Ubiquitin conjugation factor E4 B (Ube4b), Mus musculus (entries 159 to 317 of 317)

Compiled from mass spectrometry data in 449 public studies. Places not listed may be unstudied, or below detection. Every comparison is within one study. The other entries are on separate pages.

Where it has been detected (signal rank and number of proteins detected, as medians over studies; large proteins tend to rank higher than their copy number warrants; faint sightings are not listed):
  hypothalamus; rank 3100 of 6700 (4 studies, 2200 to 3500)
  kidney medullary cells; rank 2500 of 4200 (1 study)
  forebrain; rank 3400 of 7600 (1 study)
  stomach; rank 3400 of 7700 (3 studies, 2200 to 3700)
  liver; rank 3000 of 5900 (44 studies, middle half 2400 to 3600)
  colon; rank 3700 of 8800 (3 studies, 3200 to 4500)
  back skin; rank 2400 of 3600 (1 study)
  AML12 cells; rank 3000 of 5800 (2 studies, 2300 to 3700)
  hematopoietic progenitor cells; rank 3200 of 6600 (1 study)
  distal colon; rank 3100 of 6000 (1 study)
  J774A.1 cells; rank 3100 of 5900 (1 study)
  subcutaneous white adipose tissue; rank 3300 of 6900 (2 studies, 2800 to 3800)
  gonadal white adipocytes; rank 3500 of 7600 (1 study)
  lung; rank 3300 of 6600 (11 studies, middle half 3000 to 3700)
  proximal colon; rank 3100 of 5900 (1 study)
  brown adipose tissue; rank 3000 of 5400 (4 studies, 1700 to 3900)
  small intestine; rank 3200 of 6000 (2 studies, 2900 to 3500)
  cortico-hippocampal neurons; rank 2500 of 3800 (1 study)
  reprogrammed hepatocytes; rank 2600 of 3800 (1 study)
  kidney glomerulus; rank 3900 of 8800 (1 study)
  adipose tissue; rank 3400 of 6500 (1 study)
  heart left ventricle; rank 3000 of 5100 (2 studies, 2900 to 3000)
  cultured hippocampal neurons; rank 2800 of 4400 (1 study)
  pancreatic islets; rank 3600 of 7200 (4 studies, 2900 to 3800)
  KPK cells; rank 2600 of 3700 (1 study)
  lung tumor; rank 3000 of 5000 (2 studies, 2200 to 3800)
  heart; rank 3100 of 5300 (6 studies, 1200 to 3800)
  hippocampal CA pyramidal cell layer; rank 2600 of 3800 (1 study)
  Hepa 1-6 cells; rank 3800 of 7800 (1 study)
  cultured microglia; rank 3600 of 7000 (1 study)
  kidney; rank 3500 of 6600 (12 studies, middle half 3000 to 4100)
  peritoneal mast cells; rank 3000 of 4700 (1 study)
  Hoxb8 progenitor cells; rank 3000 of 4800 (1 study)
  immortalized macrophages; rank 3100 of 4900 (1 study)
  primary hepatocytes; rank 3100 of 4900 (2 studies, 2800 to 3500)
  intestinal organoids; rank 3300 of 5300 (2 studies, 3000 to 3500)
  nucleus pulposus; rank 2900 of 4300 (1 study)
  skeletal muscle; rank 3700 of 6500 (3 studies, 2600 to 4200)
  thoracic aorta; rank 4100 of 7900 (1 study)
  Paneth cells; rank 3100 of 4600 (1 study)
  diaphragm; rank 3600 of 6100 (1 study)
  natural killer cells; rank 3100 of 4600 (1 study)
  cancer-associated fibroblasts; rank 3500 of 5500 (1 study)
  Paneth cells (Mus musculus with Salmonella enterica); rank 3100 of 4600 (1 study)
  microglia; rank 3700 of 6200 (7 studies, 3300 to 5600)
  peritoneal exudate cells; rank 3200 of 4700 (1 study)
  dentate gyrus; rank 3300 of 4700 (1 study)
  brain endothelial cells; rank 4100 of 7200 (1 study)
  peritoneal macrophages; rank 4000 of 6800 (1 study)
  mIMCD3 cells; rank 3700 of 5500 (1 study)
  small cell lung cancer cells; rank 3900 of 5700 (1 study)
  large intestine; rank 4500 of 7300 (1 study)
  forearm bone; rank 4300 of 6400 (1 study)
  intestine; rank 4800 of 7800 (2 studies, 4300 to 5300)
  intestinal epithelial cells; rank 4600 of 7300 (1 study)

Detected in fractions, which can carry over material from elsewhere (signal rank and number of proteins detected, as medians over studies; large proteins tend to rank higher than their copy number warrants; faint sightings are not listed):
  embryonic stem cells, cytosol; rank 660 of 3300 (1 study)
  epiblast stem cells, chromatin; rank 790 of 4000 (1 study)
  stem cells, chromatin; rank 860 of 4600 (1 study)
  primary myoblasts, cytoplasm; rank 800 of 3800 (1 study)
  early differentiated embryonic stem cells, chromatin; rank 900 of 4200 (1 study)
  embryonic stem cells, chromatin; rank 840 of 3500 (3 studies, 730 to 2200)
  embryonic stem cells, nucleus; rank 1000 of 4200 (1 study)
  cerebral cortex, cytosol; rank 1400 of 8200 (1 study)
  mesothelial cells, cytosol; rank 1000 of 4200 (1 study)
  hippocampus, cytosol; rank 1400 of 7800 (1 study)
  pancreas, soluble fraction; rank 1100 of 4000 (1 study)
  cerebral cortex, synaptoneurosomes; rank 1600 of 8600 (1 study)
  bone marrow, cytoplasm; rank 1600 of 7300 (1 study)
  MH-S cells, extracellular vesicles; rank 1300 of 4300 (1 study)
  bone marrow, membranes; rank 1900 of 8500 (1 study)
  C2C12 cells, cytoplasm; rank 2000 of 6900 (1 study)

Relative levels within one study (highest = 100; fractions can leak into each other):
  brain 100, liver 68, kidney 53
  BV-2 cells 100, cultured microglia 36, microglia 25
  fractions of neural stem cells: cytosol 100, whole 57, nucleus 11

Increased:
  primary B cells from mouse lymph nodes, activated in culture; LPS + IL-4 stimulation vs naive: 1.7-fold (n=3)
  primary B cells from mouse lymph nodes; activated vs naive: 1.6-fold (n=3)
  B cells purified from lymph nodes of adult C57BL/6 mice; anti-IgM + anti-CD40 (40 h) vs naive: 1.5-fold (n=3)
  B cells purified from lymph nodes of adult C57BL/6 mice; anti-IgM + anti-CD40 + IL-4 (40 h) vs naive: 1.7-fold (n=3)
  B cells purified from lymph nodes of adult C57BL/6 mice; anti-IgM + IL-4 (40 h) vs naive: 1.8-fold (n=3)
  blastocysts from C57BL/6J female x PWK/PhJ male mice, cultured in vitro from 8-cell embryos vs full-grown oocytes of C57BL/6J female mice; blastocyst vs full-grown oocyte: 2.4-fold (n=2)
  flow-sorted bone marrow neutrophils of adult mice; Candida albicans infection (5 days) vs PBS injection: 7.3-fold (n=3)
  mouse E14Tg2a embryonic stem cells; 2iL to serum/LIF for 3 days vs 2iL: 1.6-fold (n=3)
  mouse E14Tg2a embryonic stem cells; 2iL to serum/LIF for 7 days vs 2iL: 1.5-fold (n=3)
  heart tissue of mice; heterozygous Chchd10 mutant knock-in vs wild type: 1.3-fold (n=4)
  kidney of adult male C57Bl6 mice; 30% caloric restriction vs ad libitum feeding, both with vehicle: quantified only in restriction + vehicle (n=5)
  mouse kidney medullary (KM) cells; ethanol vs untreated, in wild-type cells: 2.3-fold (n=3)
  liver of mice; liver-specific Lonp1 knockout vs wild type: 1.5-fold (n=3)
  cytoplasmic fraction of livers from 3-month-old C57BL/6 mice; hepatocyte-specific Atg7 knockout vs control: 1.8-fold
  cytoplasmic fraction of livers from 3-month-old C57BL/6 mice; hepatocyte Atg7 knockout with p62 S351A vs control: 2-fold
  oocytes isolated from mouse ovaries; postnatal day 15 vs day 10: 1.7-fold (n=6)
  primary hepatocytes isolated from liver of adult male C57BL/6NTac mice and 2D-cultured vs liver of adult male C57BL/6NTac mice; 24 h 2D culture of primary hepatocytes vs whole liver: 5.7-fold (n=8)

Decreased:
  splenic B cells from Cd23-cre mice activated for 24 h on CD40L-expressing feeder cells with IL-4; Eif4a1 knockout vs wild type: 1.7-fold (n=3)
  brain of C57BL/6J mice; 4 weeks vs 1 week of age: 1.7-fold (n=9)
  cultured dorsal root ganglion explants of adult wild-type mice; oxaliplatin (50 uM, 48 h) vs vehicle: 1.6-fold (n=4)
  mouse embryonic fibroblasts and early iPSC colonies during reprogramming with Yamanaka factors; CYLD-deficient vs wild-type, day 3 of reprogramming: 2-fold (n=3)
  mouse embryonic fibroblasts and early iPSC colonies during reprogramming with Yamanaka factors; CYLD-deficient vs wild-type, day 4 of reprogramming: 1.9-fold (n=3)
  chromatin purified by SPACE from 46C mouse embryonic stem cells; 2i + LIF medium vs serum + LIF medium: 1.8-fold (n=2)
  mouse Hepa1-6 hepatoma cells; 6-AN/Cys@ZIF-8 (24 h) vs untreated: 2.1-fold (n=4)
  neutrophils differentiated from mouse Hoxb8 cells for 4 days vs mouse Hoxb8 cell-derived progenitors, before differentiation; day 4 neutrophils vs day 0 progenitors, control cells: 3.6-fold (n=3)
  kidney of C57BL/6J mice; 4 weeks vs 1 week of age: 1.5-fold (n=10)
  oocytes isolated from mouse ovaries; postnatal day 5 vs day 2: 2.7-fold (n=6)

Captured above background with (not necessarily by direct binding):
  ChIP pull-downs of crosslinked chromatin from mouse R1E embryonic stem cells; TRF2 ChIP vs IgG ChIP: 4.8-fold (n=4)
  pull-downs with biotinylated peptides from sciatic nerve axoplasm of mice; R3 peptide pull-down vs A3 control peptide pull-down: quantified only in R3 peptide (n=3)

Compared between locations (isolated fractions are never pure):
  Mus musculus; isolated brain endothelial cells vs full brain tissue: 2.1-fold lower (n=4)
  fractions of E14 mouse embryonic stem cells; nuclear extract vs cytosolic fraction: 43-fold lower (n=2)
  Mus musculus; kidney vs brain: 1.9-fold lower (n=2)
  Mus musculus; kidney vs brain: 1.4-fold lower (n=2)
  Mus musculus; liver vs brain: 1.5-fold lower (n=2)
  mouse neural stem cells; nucleus vs whole cell input: 5.2-fold lower (n=4)
  mouse neural stem cells; nucleus vs cytosol: 9-fold lower (n=4)
  Mus musculus T-cell blasts; exosomes vs parental cell lysate: 2.1-fold higher (n=3)

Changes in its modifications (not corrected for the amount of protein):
  S101 phosphorylation (Q9ES00): mouse 3T3-L1 adipocytes differentiated in culture; LY2090314 (100 nM, 20 min) vs DMSO: quantified only in DMSO control (n=4)
  S101 phosphorylation (Q9ES00): mouse embryonic stem cells (E14TG2a) differentiated towards epiblast-like cells; 72 h of epiblast-like cell induction vs untreated: 19-fold higher (n=4)
  S101 phosphorylation (Q9ES00): mouse embryonic stem cells grown in SILAC medium; etoposide (0.5 µM, 4 h) vs untreated: 2.1-fold higher (n=2)
  S101 phosphorylation (Q9ES00): mouse NIH3T3 cell clones stably expressing human Erk1; day 3 vs day 1 after plating, wild-type Erk1: 2.3-fold higher (n=3)
  S101 phosphorylation (Q9ES00): mouse NIH3T3 cell clones stably expressing human Erk1; day 3 vs day 1 after plating, Erk1 R84S: 3-fold higher (n=3)
  S103 phosphorylation (Q9ES00): ULK1/ULK2 double knockout mouse embryonic fibroblasts; human ULK1 re-expression vs vector control, both starved in HBSS: 8.3-fold higher (n=5)
  S103 phosphorylation (Q9ES00): mouse embryonic stem cells grown in SILAC medium; etoposide (0.5 µM, 4 h) vs untreated: 2.7-fold higher (n=2)
  S103 phosphorylation (UID55857): mouse IB10 embryonic stem cells; 0.1 Gy X-rays vs unirradiated, 0.5 h after irradiation: 1.5-fold higher (n=6)
  S103 phosphorylation (UID55857): mouse IB10 embryonic stem cells; 1 Gy X-rays vs unirradiated, 0.5 h after irradiation: 1.7-fold higher (n=6)
  S103 phosphorylation (UID55857): mouse IB10 embryonic stem cells; 1 Gy X-rays vs unirradiated, 4 h after irradiation: 1.7-fold higher (n=6)
  S103 phosphorylation (Q9ES00): quiescent primary lung fibroblasts from mice, grown to confluence in culture; 450 mOsm/l medium vs 350 mOsm/l control, both at 37 °C: 1.4-fold lower (n=2)
  S105 phosphorylation (Q9ES00): mouse Ba/F3 pro-B cells expressing JAK2; JAK2 V617F vs wild-type JAK2, both untreated: 3-fold higher (n=4)
  S105 phosphorylation (Q9ES00): mouse Ba/F3 pro-B cells expressing JAK2; ruxolitinib and EPO vs EPO alone, wild-type JAK2: 1.9-fold lower (n=4)
  S105 phosphorylation (Q9ES00): mouse embryonic stem cells grown in SILAC medium; etoposide (0.5 µM, 4 h) vs untreated: 1.7-fold higher (n=2)
  S105 phosphorylation (Q9ES00): hearts of 15-week-old male FVB mice; ErbB2 knock-in with ERRα knockout vs wild type: 3.5-fold higher (n=5)
  S105 phosphorylation (Q9ES00): mouse NMuMG mammary epithelial cells stably expressing the indicated construct; Fgfr2 lacking exon 18 overexpression vs GFP: 1.8-fold higher (n=4)
  S105 phosphorylation (Q9ES00): mouse NMuMG mammary epithelial cells stably expressing the indicated construct; Fgfr2 lacking exon 18 vs full-length Fgfr2: 1.5-fold higher (n=4)
  S1136 phosphorylation (Q9ES00): ULK1/ULK2 double knockout mouse embryonic fibroblasts; HBSS starvation (1 h) vs fed DMEM, in ULK1-re-expressing cells: 2.1-fold higher (n=5)
  S124 phosphorylation (Q9ES00): ULK1/ULK2 double knockout mouse embryonic fibroblasts; HBSS starvation (1 h) vs fed DMEM, in ULK1-re-expressing cells: 1.6-fold higher (n=5)
  S23 phosphorylation (Q9ES00): mouse Ba/F3 pro-B cells expressing JAK2; JAK2 V617F vs wild-type JAK2, both untreated: 1.6-fold higher (n=4)
  S238 phosphorylation (Q9ES00): ULK1/ULK2 double knockout mouse embryonic fibroblasts; HBSS starvation (1 h) vs fed DMEM, in ULK1-re-expressing cells: 1.6-fold higher (n=5)
  S31 phosphorylation (Q9ES00): 3T3-L1 adipocytes differentiated in culture from fibroblasts; BCNU and auranofin (2 h) vs untreated, both stimulated with insulin: 2.6-fold higher (n=4)
  S31 phosphorylation (Q9ES00): mouse 3T3-L1 adipocytes differentiated in culture; LY2090314 (100 nM, 20 min) vs DMSO: 1.8-fold higher (n=4)
  S31 phosphorylation (Q9ES00): mouse 3T3-L1 adipocytes differentiated in culture; insulin (100 nM, 10 min) vs no insulin, in control cells: 3.1-fold higher (n=6)
  S31 phosphorylation (Q9ES00): mouse 3T3-L1 adipocytes differentiated in culture; insulin (100 nM, 10 min) vs no insulin, in dexamethasone-treated cells: 1.9-fold higher (n=4)
  S31 phosphorylation (Q9ES00): mouse 3T3-L1 adipocytes differentiated in culture; chronic insulin vs untreated, both insulin-stimulated: 2.1-fold lower (n=4)
  S31 phosphorylation (Q9ES00): mouse Ba/F3 pro-B cells expressing JAK2; JAK2 V617F vs wild-type JAK2, both untreated: 1.5-fold higher (n=4)
  S31 phosphorylation (Q9ES00): mouse Ba/F3 cells expressing FLT3-ITD with the insertion in the juxtamembrane domain; quizartinib (24 h) vs untreated: 2.4-fold lower (n=4)
  S31 phosphorylation (Q9ES00): ULK1/ULK2 double knockout mouse embryonic fibroblasts; HBSS starvation (1 h) vs fed DMEM, in ULK1-re-expressing cells: 2-fold lower (n=5)
  S31 phosphorylation (UID55848): mouse IB10 embryonic stem cells; 0.1 Gy X-rays vs unirradiated, 24 h after irradiation: 2.1-fold higher (n=6)
  S31 phosphorylation (Q9ES00): hippocampus of adult male C57BL/6N mice; pilocarpine-induced status epilepticus vs mock treatment, both 4 h after, diazepam given to both: 1.5-fold higher (n=4)
  S31 phosphorylation (Q9ES00): mouse mammary tumour cells with a conditional p38a (Mapk14) allele, SILAC-labelled cultures, phosphopeptide-enriched; p38a deletion (4-hydroxytamoxifen) vs ethanol vehicle: 1.9-fold higher (n=7)
  S5 phosphorylation (Q9ES00): mouse embryonic stem cells grown in SILAC medium; etoposide (0.5 µM, 4 h) vs untreated: 1.8-fold higher (n=2)
  S674 phosphorylation (Q9ES00): hippocampus of adult male C57BL/6N mice; pilocarpine-induced status epilepticus vs mock treatment, both 24 h after, diazepam given to both: 1.6-fold lower (n=4)
  S78 phosphorylation (Q9ES00): mouse Ba/F3 pro-B cells expressing JAK2; JAK2 V617F vs wild-type JAK2, both untreated: 2-fold lower (n=4)
  S78 phosphorylation (Q9ES00): mouse Ba/F3 pro-B cells expressing JAK2; EPO vs untreated, wild-type JAK2: 2.2-fold lower (n=4)
  S78 phosphorylation (Q9ES00): mouse embryonic stem cells grown in SILAC medium; etoposide (0.5 µM, 4 h) vs untreated: 1.6-fold higher (n=2)
  S84 phosphorylation (Q9ES00): mouse embryonic stem cells (E14TG2a) differentiated towards epiblast-like cells; 24 h of epiblast-like cell induction vs untreated: 5.5-fold higher (n=4)
  S84 phosphorylation (Q9ES00): mouse embryonic stem cells (E14TG2a) differentiated towards epiblast-like cells; 72 h of epiblast-like cell induction vs untreated: 3.8-fold higher (n=4)
  S86 phosphorylation (Q9ES00): mouse 3T3-L1 adipocytes differentiated in culture; insulin (100 nM, 10 min) vs no insulin, in control cells: 9.8-fold lower (n=6)
  S86 phosphorylation (Q9ES00): mouse 3T3-L1 adipocytes differentiated in culture; dexamethasone vs untreated, both unstimulated: 12-fold lower (n=4)
  S86 phosphorylation (Q9ES00): mouse 3T3-L1 adipocytes differentiated in culture; antimycin A vs untreated, both unstimulated: 4.3-fold lower (n=4)
  S88 phosphorylation (Q9ES00): mouse embryonic stem cells grown in SILAC medium; etoposide (0.5 µM, 4 h) vs untreated: 1.6-fold lower (n=2)
  T234 phosphorylation (Q9ES00): ULK1/ULK2 double knockout mouse embryonic fibroblasts; HBSS starvation (1 h) vs fed DMEM, in ULK1-re-expressing cells: 1.6-fold higher (n=5)
  T30 phosphorylation (Q9ES00): mouse 3T3-L1 adipocytes differentiated in culture; insulin (100 nM, 10 min) vs no insulin, in control cells: 2.6-fold higher (n=6)
  T30 phosphorylation (Q9ES00): mouse 3T3-L1 adipocytes differentiated in culture; insulin (100 nM, 10 min) vs no insulin, in MPQ-treated cells: 2.7-fold higher (n=4)
  T30 phosphorylation (Q9ES00): mouse 3T3-L1 adipocytes differentiated in culture; chronic insulin vs untreated, both insulin-stimulated: 3.1-fold lower (n=4)
  T61 phosphorylation (Q9ES00): ULK1/ULK2 double knockout mouse embryonic fibroblasts; HBSS starvation (1 h) vs fed DMEM, in ULK1-re-expressing cells: 2-fold higher (n=5)